# Arabidopsis thaliana RALFL34 (Protein RALF-like 34)

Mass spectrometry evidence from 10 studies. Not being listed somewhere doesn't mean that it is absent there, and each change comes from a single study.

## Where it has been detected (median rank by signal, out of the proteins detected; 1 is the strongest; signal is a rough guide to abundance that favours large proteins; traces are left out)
• leaf — #2400 of 4300 (1 study)
• shoot — #2700 of 5300 (2 studies, 2500 to 2800)
• seedling — #2600 of 5100 (2 studies, 1800 to 3400)
• seed — #3200 of 7800 (1 study)
• whole plant — #3000 of 4600 (3 studies, 2900 to 4700)

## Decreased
• 90 min twilight vs 0 min twilight in wild type — rosettes of Arabidopsis thaliana Col-0 plants grown in 12 h light/12 h dark — 3.4-fold (n=4)